== Ubiquitin carboxyl-terminal hydrolase 14 (usp-14) in Caenorhabditis elegans ==

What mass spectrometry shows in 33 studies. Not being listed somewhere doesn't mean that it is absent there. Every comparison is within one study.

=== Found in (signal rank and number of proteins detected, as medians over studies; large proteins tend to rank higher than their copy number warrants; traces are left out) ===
- embryo [rank 210 of 1900 (1 study)]
- young adult [rank 440 of 4900 (3 studies, 320 to 610)]
- whole animal [rank 700 of 4700 (4 studies, 320 to 800)]
- whole body [rank 750 of 4900 (10 studies, middle half 540 to 940)]
- whole organism [rank 680 of 3800 (7 studies, 520 to 1000)]
- gonad [rank 620 of 2500 (1 study)]
- larva [rank 820 of 3300 (1 study)]
- dauer larva [rank 800 of 3100 (1 study)]
- whole worm [rank 580 of 1400 (1 study)]
- L4 larva [rank 1100 of 3800 (2 studies, 940 to 1200)]
- intestine [rank 820 of 2100 (1 study)]
- gravid adult [rank 1100 of 3400 (1 study)]
- adult worm [rank 1000 of 2100 (1 study)]

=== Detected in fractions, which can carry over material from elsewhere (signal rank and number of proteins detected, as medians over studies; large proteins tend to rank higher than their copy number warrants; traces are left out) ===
- whole-animal lysate, soluble fraction [rank 430 of 4000 (1 study)]
- whole-animal lysate, insoluble fraction [rank 470 of 2700 (1 study)]
- whole animal, insoluble fraction [rank 800 of 3900 (1 study)]
- L4 larva, mitochondria [rank 1500 of 5900 (1 study)]

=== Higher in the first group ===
- added Sip1 vs no added chaperone — insoluble fraction of lysate from non-synchronized hsp-17 deletion Caenorhabditis elegans heated at 37 °C — 1.8× (n=4)

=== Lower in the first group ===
- added Hsp16.2 vs no added chaperone — insoluble fraction of lysate from non-synchronized hsp-17 deletion Caenorhabditis elegans heated at 37 °C — 1.9× (n=4)

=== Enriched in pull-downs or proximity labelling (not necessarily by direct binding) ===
- anti-Lys48-linked polyubiquitin IP vs anti-FLAG control IP — immunoprecipitates from wild-type Caenorhabditis elegans at day 5 of adulthood — 6.7× (n=3)
- MSTR-1::TurboID pull-down vs wild-type N2 (no TurboID) — streptavidin pull-downs from L4-stage Caenorhabditis elegans worms grown on OP50 with biotin at 25 C — quantified only in MSTR-1 TurboID (n=3)

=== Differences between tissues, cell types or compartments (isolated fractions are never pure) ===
- gonad vs intestine, tissue pooled from five worms — Caenorhabditis elegans — 1.9× higher (n=4)
- gonad vs intestine — Caenorhabditis elegans — 18× higher (n=3)